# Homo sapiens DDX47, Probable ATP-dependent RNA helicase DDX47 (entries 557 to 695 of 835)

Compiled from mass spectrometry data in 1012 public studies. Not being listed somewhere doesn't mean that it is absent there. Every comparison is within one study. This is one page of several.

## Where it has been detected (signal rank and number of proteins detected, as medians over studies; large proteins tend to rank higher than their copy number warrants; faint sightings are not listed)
- pelvis — no. 3800 of 5400 (1 study)
- pancreatic neuroendocrine neoplasm — no. 4300 of 7000 (1 study)
- microglia — no. 4400 of 7200 (1 study)
- exocrine pancreas parenchyma — no. 4000 of 5900 (1 study)
- midbrain organoids — no. 4200 of 6300 (1 study)
- lung adenocarcinoma cells — no. 4500 of 7100 (2 studies, 3900 to 5000)
- iPSC-derived retinal pigment epithelium — no. 4700 of 7600 (1 study)
- head and neck squamous cell carcinoma tumor — no. 5400 of 9200 (1 study)
- colon goblet cells — no. 4600 of 6800 (1 study)
- pancreatic tumor — no. 5300 of 8200 (2 studies)

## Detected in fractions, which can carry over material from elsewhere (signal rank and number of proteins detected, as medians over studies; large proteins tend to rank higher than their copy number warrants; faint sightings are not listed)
- HEK293 cells, chromatin — no. 140 of 4500 (1 study)
- HCT116 cells, nucleoli — no. 110 of 970 (1 study)
- RPE1 cells, chromatin — no. 260 of 4600 (1 study)
- HEK293T cells, REEP5-positive ER membrane vesicles — no. 250 of 3700 (1 study)
- Jurkat cells, nucleus — no. 200 of 1900 (1 study)
- U2OS cells, chromatin — no. 280 of 3600 (2 studies, 180 to 380)
- BLaER1 cells, chromatin — no. 330 of 4800 (1 study)
- KBM-7 cells, chromatin — no. 330 of 3200 (1 study)
- HAP1 cells, nucleus — no. 290 of 2400 (1 study)
- naive pluripotent stem cells, chromatin — no. 450 of 5600 (1 study)
- HEK293 cells, Sarkosyl-soluble fraction — no. 350 of 3300 (1 study)
- HEK293 cells, polysome fractions 9-10 — no. 330 of 2900 (1 study)
- HCT116 cells, nucleus — no. 370 of 3100 (4 studies, 190 to 530)
- HEK293F cells, nucleus — no. 490 of 5100 (1 study)
- H1299 cells, nuclear inclusions — no. 410 of 3300 (1 study)
- fibroblasts, nucleus — no. 600 of 6600 (1 study)
- HEK293T cells, microsomes — no. 590 of 6400 (1 study)
- fibroblasts, nucleus (Homo sapiens with Murine respirovirus) — no. 620 of 6600 (1 study)
- U2OS cells, nucleus — no. 370 of 2300 (2 studies, 260 to 480)
- BEAS-2B cells, nucleus — no. 470 of 3600 (1 study)
- MDA-MB-231 cells, nucleus — no. 540 of 4600 (1 study)
- U2OS cells, microtubule-enriched residue — no. 430 of 2800 (1 study)
- REH cells, nucleus — no. 300 of 1400 (1 study)
- HEK293 cells, nucleus — no. 300 of 1200 (1 study)
- foreskin fibroblasts, nucleus — no. 590 of 4500 (1 study)
- Huh7 cells, nucleus — no. 600 of 4200 (1 study)
- SU-DHL-5 cells, chromatin — no. 560 of 3400 (1 study)
- HEK293 cells, polysome fractions 11-20 — no. 460 of 2300 (1 study)
- PNT2 cells, membranes — no. 600 of 3000 (1 study)
- NCI-H358 cells in decellularized lung scaffold, extracellular matrix extract (Homo sapiens with Rattus norvegicus) — no. 600 of 3000 (1 study)
- MIA PaCa-2 cells, membranes — no. 560 of 2300 (1 study)
- IMR-90 cells, insoluble fraction — no. 1000 of 7300 (1 study)
- A549 cells, early endosomes (Homo sapiens with Influenza A virus) — no. 1100 of 7400 (1 study)
- MOLM-13 cells, mitochondria — no. 580 of 2100 (1 study)
- pancreatic cancer cell lines, nucleus — no. 680 of 2800 (1 study)
- iPSC-derived cardiac fibroblast matrix, decellularized extracellular matrix — no. 1200 of 5700 (1 study)
- AMO-1 cells, cell surface — no. 900 of 3300 (1 study)
- HEK293 cells, nucleoplasm — no. 960 of 3400 (1 study)
- SK-N-AS cells, plasma membrane — no. 1200 of 4400 (1 study)
- rhabdomyosarcoma cells, membranes — no. 1300 of 4500 (1 study)
- engineered vascular tissue, ECM-enriched extract (guanidine) — no. 1800 of 7800 (1 study)
- A549 cells, late endosomes (Homo sapiens with Influenza A virus) — no. 1800 of 7200 (1 study)
- metastatic melanoma tissue, extracellular vesicles — no. 1800 of 6000 (1 study)

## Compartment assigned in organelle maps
- nucleus — U2OS cells, NCI-H1975 cells, Flp-In 293 cells, HEK293 cells, SGBS adipocytes, SGBS preadipocytes, THP-1 cells, iNeurons, CFBE41o- cells

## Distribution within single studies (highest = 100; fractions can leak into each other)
- induced pluripotent stem cells 100, embryoid bodies 98, foreskin fibroblasts 56
- RKO cells 100, induced pluripotent stem cells 59, HT-29 cells 54
- PLB-985 cells 100, HL-60 cells 97, ME-1 cells 87, Kasumi-1 cells 82, down to Mono-Mac-6 cells 35
- SU.86.86 cells 100, KYSE-270 cells 86, TT cells 25, COR-L24 cells 20
- 2102Ep cells 100, embryonic stem cells 20
- induced pluripotent stem cells 100, iPSC-derived endothelial cells 17, HUVEC 16
- HCT116 cells 100, U2OS cells 93, HEK293T cells 63, RPE1 cells 34
- HuH-6 cells 100, HLE cells 95, HLF cells 88, PLC/PRF/5 cells 80, down to SNU-387 cells 31
- SK-MEL-147 cells 100, NCI-H2030 cells 79, Jurkat cells 79, BLM cells 76, down to MCF7 cells 33
- MIA PaCa-2 cells 100, Panc 10.05 cells 100, HPAC cells 91, PANC-1 cells 63, down to SW1990 cells 40
- Huh-6 cells 100, HLE cells 94, HLF cells 88, PLC/PRF/5 cells 79, down to SNU-387 cells 31
- JHOC-5 cells 100, ES-2 cells 90, A2780 cells 80, IGROV1 cells 80, down to KURAMOCHI cells 16
- fractions of HEK293T cells: REEP5-positive ER membrane vesicles 100, microsomes 33, whole 18
- fractions of MDA-MB-231 cells: small extracellular vesicles 100, blebbisomes 68, large extracellular vesicles 36, motile vesicles 34

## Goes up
- adrenal gland tissue from children; adrenocortical tumour vs normal adrenal tissue: 1.6x (n=32)
- primary B cells isolated from human peripheral blood and cultured; EBV infection (2 days) vs uninfected: 1.6x (n=3)
- primary B cells isolated from human peripheral blood and cultured; EBV infection (4 days) vs uninfected: 1.6x (n=3)
- primary B cells isolated from human peripheral blood and cultured; EBV infection (7 days) vs uninfected: 1.4x (n=3)
- human Caco-2 cells; TNFa-mix vs untreated: 1.8x (n=6)
- human CHLA-10 Ewing sarcoma cells with doxycycline-inducible EWSR1-FLI1 shRNA; doxycycline-induced EWSR1-FLI1 knockdown vs untreated: 1.6x (n=3)
- primary chronic lymphocytic leukemia B cells from peripheral blood of patients, cultured ex vivo; 48 h after BCR stimulation vs before stimulation: 3x (n=6)
- primary chronic lymphocytic leukemia B cells from peripheral blood of patients, cultured ex vivo; 96 h after BCR stimulation vs before stimulation: 2.9x (n=6)
- colon tissue from colorectal cancer patients; colorectal cancer tumor vs adjacent normal tissue: 2.3x (n=45)
- normal human dermal fibroblasts cultured in vitro; conversion into adipocyte-like cells vs non-converted fibroblasts: 17x (n=6)
- laser-microdissected epithelial cells from human fallopian tube lesions and high-grade serous carcinoma; invasive carcinoma vs FOXJ1-negative epithelium: 2.2x (n=6)
- human HCT116 colorectal cancer cells; BRG1 knockout after 8 months vs early time point: 1.3x (n=2)
- crude chromatin fraction of human HEK293 cells; heat shock vs control: 2x (n=3)
- crude chromatin fraction of human HEK293 cells; heat shock followed by recovery vs control: 2x (n=3)
- human HFF-1 foreskin fibroblasts; HCMV infection (72 h) vs mock, in wild-type cells: 2.2x (n=4)
- human HFF-1 foreskin fibroblasts; HCMV infection (48 h) vs mock, in ZAP knockout cells: 1.6x (n=4)
- human induced pluripotent stem cells 201B7 vs human dermal fibroblasts HDF1388 in culture; iPSC 201B7 vs parental dermal fibroblasts: 5x (n=3)
- formalin-fixed paraffin-embedded liver tissue from patients with hepatocellular carcinoma; lymphocyte-rich hepatocellular carcinoma vs adjacent normal tissue: 2.8x (n=13)
- immune cell-depleted cell pellets (tumor, hepatocyte and stromal cells) from liver tissue of patients with hepatocellular carcinoma; hepatocellular carcinoma tumor vs adjacent non-tumorous liver: 1.6x (n=29)
- primary non-small cell lung tumours from patients; squamous cell carcinoma vs adenocarcinoma: 2.4x (n=24)
- IL-2 expanded human MAIT cells isolated from blood and cultured; stimulation (anti-CD3/CD28, IL-12, IL-18, 18 h) vs IL-2 only: 1.7x (n=4)
- hSYN1::dTomato-positive cells FACS-sorted from telencephalic organoids grown from human H9 dual reporter stem cells; day 120 vs day 40 in hSYN1::dTomato+ neurons: 1.4x (n=3)
- laser-microdissected cells from formalin-fixed prostate tissue of a patient with signet ring cell carcinoma; signet ring carcinoma cells vs non-cancerous epithelial cells: 1.7x (n=3)
- human induced pluripotent stem cell-derived retinal pigment epithelium monolayers; 48 h after enzymatic dissociation vs undissociated monolayer: 1.4x (n=3)
- in vitro stimulated primary human T cells; chronic vs acute stimulation at day 8: 1.9x (n=3)
- human THP-1 cells; Semliki Forest virus infection vs mock: 1.6x (n=4)
- chromatin fraction of human U2OS cells; H2O2 (20 min) vs untreated: 2x (n=4)
- chromatin fraction of human U2OS cells; H2O2 (60 min) vs untreated: 4x (n=4)
- culture supernatant of human U937 cells; TNF plus Smac mimetic plus IDN-6556 (7 h) vs untreated: quantified only in necroptosis 7h (n=4)

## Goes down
- human 1BR3-hTERT immortalized fibroblasts; 6 Gy irradiation (48 h) vs untreated, in PBRM1 knockout cells: 1.5x (n=2)
- human 22Rv1 prostate cancer cells vs human RWPE-1 benign prostate epithelial cells; 22Rv1 prostate cancer cells vs benign RWPE-1 cells, both in MEM: 1.7x (n=3)
- chromatin fraction of human BLaER1 cells; 24 h after induction vs uninduced, both DMSO vehicle: 1.7x (n=3)
- brain organoids derived from human induced pluripotent stem cells; prototypic OROV BeAn infection vs mock: 1.6x (n=3)
- chronically stimulated human primary CD8+ T cells expanded in culture; TWS119 (7 µmol/L) vs DMSO: 4.3x (n=3)
- human cerebral organoids derived from stem cells; day 25 vs day 0 of differentiation: 1.3x (n=4)
- human cerebral organoids derived from stem cells; day 43 vs day 0 of differentiation: 1.8x (n=4)
- human cerebral organoids derived from stem cells; day 70 vs day 0 of differentiation: 2x (n=4)
- human cerebral organoids derived from stem cells; day 120 vs day 0 of differentiation: 2x (n=4)
- differentiated epithelial cells of human colon organoids grown in vitro vs stem cells of human colon organoids grown in vitro; differentiated cells vs stem cells: 1.5x (n=3)
- cortical neurons differentiated from human induced pluripotent stem cells vs neural progenitor cells differentiated from human induced pluripotent stem cells; neurons vs neural progenitor cells: 1.9x (n=6)
- 10-week cortical organoids differentiated from human induced pluripotent stem cells vs human induced pluripotent stem cells (UCLiOO017-A-1 line); cortical organoids (IDMA medium) vs undifferentiated iPSCs: 5.4x (n=3)
- 10-week cortical organoids differentiated from human induced pluripotent stem cells vs human induced pluripotent stem cells (UCLiOO017-A-1 line); cortical organoids (BrainPhys medium) vs undifferentiated iPSCs: 7x (n=3)
- cultured human cells; FBL knockdown vs scrambled control, 96 h: 1.3x (n=3)
- human neural stem cells differentiated in culture for 14 days vs human neural stem cells in culture; 14 days of differentiation (PBS) vs undifferentiated: 2.3x (n=3)
- embryoid bodies differentiated from human HS980 embryonic stem cells vs human HS980 embryonic stem cells; embryoid body differentiation vs undifferentiated stem cells: 1.3x (n=3)
- FACS-sorted erythroid cells from in vitro differentiation of human CD34+ hematopoietic stem and progenitor cells; orthochromatic stage vs polychromatophilic stage: 1.5x (n=4)
- human GSC456 glioblastoma stem cells; YRDC knockdown vs control knockdown, both in high threonine medium: 1.3x (n=4)
- human HCCLM3 hepatocellular carcinoma cells; TGFB1 (10 ng/mL, 48 h) vs untreated: 1.7x (n=3)
- human HCT116 colorectal cancer cells; CSC-enriched spheroids in serum-free 3D culture vs adherent parental cells in serum-containing medium: 2.1x (n=3)
- urea-soluble insoluble fraction of human HEK293 cells transfected with huntingtin exon 1 constructs; Httex1 72Q-GFP vs GFP alone: 2.1x (n=3)
- human HEK293 cells; MRPS27 knockout vs wild type: 2.2x (n=4)
- human HEK293 cells; MRPS31 knockout vs wild type: 2.1x (n=4)
- human HEK293T cells; chronic heat stress 39 °C for 4 days vs 37 °C, Hsp90α knockout: 1.6x (n=3)
- human HEK293T cells; chronic heat stress 39 °C for 4 days vs 37 °C, Hsp90β knockout: 1.7x (n=3)
- human HEK293T cells; cysteine-free medium vs complete medium (24 h): 1.8x (n=4)
- human HL-60 clone 15 cells; sodium butyrate (0.5 mM, 5 days) vs undifferentiated: 1.9x (n=4)
- human HL-60 clone 15 cells; sodium butyrate plus IL-5 (5 days) vs undifferentiated: 2.2x (n=4)
- human HT-1080 fibrosarcoma cells; miR-940 overexpression vs control pre-miR transfection: 2x (n=4)
- human hTERT RPE-1 retinal pigment epithelial cells; ionizing radiation-induced senescence vs proliferating cells: 3.5x (n=4)
- human imBMEP-A immortalized bone marrow erythroid progenitor cells; day 7 vs day 0 of differentiation: 34x (n=8)
- NP-40-soluble fraction of human IMR90 lung fibroblasts; replicative senescent vs proliferative: 1.7x (n=4)
- induced hepatocytes differentiated from human iPSCs in culture vs human induced pluripotent stem cells; induced hepatocytes vs iPSCs, both control: 1.6x (n=5)
- human hiPSC-derived Ngn2-induced neurons vs human hiPSCs; Ngn2-induced neurons (18 days) vs hiPSCs: 4.6x (n=2)
- human iPSC-derived NGN2-induced glutamatergic neurons; differentiation time point 10 vs time point 1: 4.8x (n=2)
- H9 human embryonic stem cells differentiating into induced neurons by NGN2 induction; day 1 vs day 0 of neuronal differentiation: 1.9x (n=2)
- H9 human embryonic stem cells differentiating into induced neurons by NGN2 induction; day 2 vs day 0 of neuronal differentiation: 2.5x (n=2)
- H9 human embryonic stem cells differentiating into induced neurons by NGN2 induction; day 4 vs day 0 of neuronal differentiation: 2.6x (n=2)
- H9 human embryonic stem cells differentiating into induced neurons by NGN2 induction; day 6 vs day 0 of neuronal differentiation: 3.1x (n=2); this study has 3 more such comparisons
- human iPSC-derived NGN2-induced glial-free excitatory neurons (igNeurons) differentiated from iPSCs; 9 days of differentiation vs undifferentiated iPSCs: 7.7x (n=3)
- human iPSC-derived NGN2-induced glial-free excitatory neurons (igNeurons) differentiated from iPSCs; day 40 neurons vs undifferentiated iPSCs: quantified only in iPSC day 0 (n=3)
- human iPSC-derived cells carrying doxycycline-inducible NGN2, cultured feeder-free; day 7 of neuronal induction vs undifferentiated iPSCs: 4x (n=3)